## BP3573, Branched-chain amino acid transport permease in Bordetella pertussis

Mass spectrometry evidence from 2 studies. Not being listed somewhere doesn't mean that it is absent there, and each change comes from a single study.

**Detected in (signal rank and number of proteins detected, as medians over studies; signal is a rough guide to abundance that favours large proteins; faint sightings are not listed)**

- cultured cells — no. 1400 of 2300 (1 study)

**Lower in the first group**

- Bordetella pertussis Tohama I cultured in Steiner-Scholte medium; iron-depleted vs iron-replete medium, wild type: quantified only in WT iron-replete (n=4)
- Bordetella pertussis Tohama I cultured in Steiner-Scholte medium; iron-depleted vs iron-replete medium, hfq mutant: quantified only in hfq mutant iron-replete (n=4)